# ptsI – phosphoenolpyruvate-protein phosphotransferase (ec 2.7.3.9) (phos in Salmonella enterica

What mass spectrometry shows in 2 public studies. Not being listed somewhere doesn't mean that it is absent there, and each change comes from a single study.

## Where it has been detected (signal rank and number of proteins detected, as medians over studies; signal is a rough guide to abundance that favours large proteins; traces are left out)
cultured cells [no. 150 of 1600 (2 studies, 65 to 240)]

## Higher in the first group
Salmonella enterica serovar Typhimurium SL1344 cultures grown in LB 0.3 M NaCl for 4 h; 1 mM 3-methylindole vs mock: 1.5-fold (n=4)
Salmonella enterica serovar Typhimurium SL1344 cultures grown in LB 0.3 M NaCl for 4 h; 1 mM 6-methylindole vs mock: 1.5-fold (n=4)